**Mus musculus Sidt1 (SID1 transmembrane family member 1)**

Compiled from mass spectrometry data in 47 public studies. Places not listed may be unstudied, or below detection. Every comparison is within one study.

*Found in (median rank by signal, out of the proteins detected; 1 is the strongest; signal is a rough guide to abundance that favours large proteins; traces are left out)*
CD8 T cells; no. 2000 of 6500 (4 studies, 1900 to 4300)
cortex; no. 2800 of 6700 (1 study)
cerebral cortex; no. 3200 of 7100 (4 studies, 920 to 4300)
hippocampus; no. 3400 of 6700 (12 studies, middle half 2200 to 3500)
brain; no. 4000 of 7200 (12 studies, middle half 3900 to 4500)
cerebellum; no. 3700 of 6000 (1 study)
prefrontal cortex; no. 3900 of 6400 (1 study)
hippocampal neurons; no. 4400 of 8000 (1 study)
mini-oocytes; no. 4000 of 6000 (1 study)
striatum; no. 4700 of 7800 (3 studies, 4300 to 4700)
CD4+ T cells; no. 4500 of 7200 (4 studies, 3200 to 5300)
thalamus; no. 5800 of 8800 (1 study)
primary neurons; no. 6200 of 9200 (1 study)

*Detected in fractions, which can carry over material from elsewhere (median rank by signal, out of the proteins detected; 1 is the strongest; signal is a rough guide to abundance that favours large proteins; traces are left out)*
brain, extracellular vesicles; no. 620 of 3700 (1 study)

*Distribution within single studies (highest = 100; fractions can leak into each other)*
hippocampus 100, frontal cortex 88, septum 76, olfactory bulb 61, down to cerebellum 34

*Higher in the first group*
wild-type C. rodentium-attached cells (6 dpi) vs uninfected [EpCAM+ colonic epithelial cells sorted from distal colon of C57BL/6 mice]: 1.6x (n=3)
CRM12 C. rodentium-attached cells (6 dpi) vs uninfected [EpCAM+ colonic epithelial cells sorted from distal colon of C57BL/6 mice]: 1.5x (n=3)
wild-type Citrobacter rodentium infection vs uninfected [intestinal epithelial cells isolated from the colon of mice]: 1.4x (n=2)
APP NL-G-F knock-in vs wild type, 12 months old [CD11b-positive microglia isolated from cerebrum of mice]: quantified only in APP-KI 12 mo (n=3)
postnatal day 5 vs day 2 [oocytes isolated from mouse ovaries]: quantified only in P5 (n=6)

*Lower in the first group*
activated vs naive [primary B cells from mouse lymph nodes]: quantified only in Naive (n=3)
LPS and IL-4 (24 h) vs naive [CD19+ B cells sorted from lymph nodes of adult C57BL/6 mice]: 2.7x (n=3)
Dot1l knockout vs wild type [mouse CD8 T cells activated and expanded in culture for 8 days]: 1.6x (n=4)
CD3/CD28 stimulation for 48 h vs not stimulated, Foxk1 knockout [CD8+ T cells from wild-type mice]: 4.3x (n=4)

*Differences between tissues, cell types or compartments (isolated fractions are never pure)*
cerebellum vs frontal cortex [Mus musculus]: 2.4x lower (n=8)